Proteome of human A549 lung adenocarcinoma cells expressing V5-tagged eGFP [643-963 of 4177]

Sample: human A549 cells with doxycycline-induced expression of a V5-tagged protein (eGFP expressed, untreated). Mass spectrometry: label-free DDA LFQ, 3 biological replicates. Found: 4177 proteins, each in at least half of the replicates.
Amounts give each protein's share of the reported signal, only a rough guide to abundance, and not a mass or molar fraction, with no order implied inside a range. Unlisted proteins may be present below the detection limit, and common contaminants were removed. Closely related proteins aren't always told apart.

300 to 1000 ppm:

BOP1
CTSB
KPNA2
MT-CO1
MT-CO2
MYO1C
NUTF2
OLA1
PLA2G4A
RTCB
SNRNP40

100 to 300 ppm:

ACAA2
ACAT1
ACOT1
ACOT13
ACTR1A
ACTR3
ADAM10
ADAR
AGK
AGPS
AK3
AKAP12
ALCAM
ALDH18A1
ALDH1B1
ALDOC
ANXA11
ANXA7
AP2B1
ARF4
ARL8B
ARPC2
ATP1A1
ATP1B1
ATP1B3
BIN1
BRIX1
BSG
BUB3
BZW1
CAD
CALD1
CAPN2
CAPNS1
CAPRIN1
CAPZA2
CARHSP1
CAVIN1
CCDC47
CD151
CD99
CHD4
CISD1
CNPY2
COA3
COMT
COPB1
COQ9
COX5B
COX6C
COX7C
COX8A
CSDE1
CSNK2B
CTNNA1
CTNND1
CTSD
CYB5R3
CYP4F11
DDB1
DDT/DDTL
DDX18
DDX6
DECR1
DHRS7
DHX15
DKC1
DMAC1
DNAJA2
DNAJB1
DNM1
DPP3
DTYMK
DYNC1I2
ECI1
EEF1A2
EIF2S1
EIF2S2
EIF3B
EIF3C/EIF3CL
EIF3D
EIF3E
EIF3L
EIF4A3
EIF4E
EIF4H
EIF5B
ELOB
EML4
ERGIC1
ERO1A
ESD
ESYT1
ETHE1
FADS1
FARSB
FAU
FDXR
FEN1
FKBP2
FLOT2
FTL
GART
GCN1
GGH
GLO1
GLRX
GLRX3
GNG12
GPRC5A
GRSF1
GSTK1
GSTO1
GTF2I
H1-0
H1-5
HADH
HDLBP
HEXIM1
HIBCH
HLA-A
HMGB3
HMGN4
HNRNPH2
HNRNPUL2
HP1BP3
HSD17B11
HTATSF1
IARS1
IDH2
INTS7
IPO5
ITGA3
ITGAV
KGD4
KTN1
LAMTOR1
LAP3
LBR
LMAN2
LMNB2
LONP1
LPP
LSM14A
MAGOHB/MAGOH
MAP4
MARS1
MAVS
MCCC2
MCFD2
MCM3
MCM4
MCM5
MCM6
MCM7
ME1
METAP1
MFF
MIX23
MKI67
MLEC
MON2
MPRIP
MRPL53
MRPS30
MT-CO3
MTCH2
MTHFD2
MTPN
MTX1
MVP
MYO1B
NAA50
NAT10
NDUFA13
NDUFA4
NDUFA5
NDUFB10
NDUFS3
NDUFS8
NHERF1
NIFK
NIPSNAP2
NMT1
NOP58
NPEPPS
NPM3
NPTN
NSFL1C
NUCB1
NUMA1
NUP107
OGDH
OTUB1
PAFAH1B3
PAICS
PCNP
PDCD6IP
PDHB
PDXK
PES1
PFN2
PGAM5
PGRMC2
PICALM
PITRM1
PLS3
POTEE/POTEF/POTEI/…
PPA1
PPA2
PRPF19
PRPF6
PRPF8
PSMB2
PSMB3
PSMB6
PSMB7
PSMC3
PSMC4
PSMC5
PSMC6
PSMD6
PSME2
PSPC1
PYGB
RAB14
RAB2A
RAB6A
RAB8A
RAP1B/RAP1BL
RARS1
RBM39
RBM8A
RCC1
RCN2
RNPEP
RPL36
RPL7L1
RTN4RL2
RTRAF
S100A16
S100P
SAE1
SAMM50
SAR1A
SARS2
SCO1
SCP2
SEPTIN11
SEPTIN2
SERPINB1
SF3A1
SF3A2
SF3B2
SH3BGRL
SLC12A2
SLC25A11
SLC39A7
SMARCA5
SNRPB
SNRPB2
SNRPC
SPCS2
SRP14
SRP9
SRRT
SRSF6
SSBP1
ST13/ST13P5
STT3B
SUCLA2
SUMO1
SURF4
TACO1
TAF15
TARDBP
TBCA
TECR
TFRC
TIMM10
TIMM9
TJP1
TM9SF3
TMED7/TICAM2
TMEM109
TMEM256
TMEM41B
TMX1
TNPO1
TOP1
TRMT112
TSN
TXNDC17
U2AF1
UBA2
UBE2I
UBE2L3/UBE2L5
UBTF
UBXN4
UQCRB
UQCRQ
VARS1
VDAC3
VIPAS39
VPS29
WARS1
WDR43
XPO1
YWHAH
ZNF207